## Stathmin-1-A (stmn1-a), Xenopus laevis

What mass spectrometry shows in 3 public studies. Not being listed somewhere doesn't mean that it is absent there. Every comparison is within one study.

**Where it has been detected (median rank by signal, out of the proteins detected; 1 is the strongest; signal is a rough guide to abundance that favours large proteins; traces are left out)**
oocytes  rank 340 of 5100 (1 study)
animal cap blastomeres  rank 440 of 740 (1 study)

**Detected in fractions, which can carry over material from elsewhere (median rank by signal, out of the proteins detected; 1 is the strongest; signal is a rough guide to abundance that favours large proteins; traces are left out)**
egg extract, chromatin  rank 120 of 500 (1 study)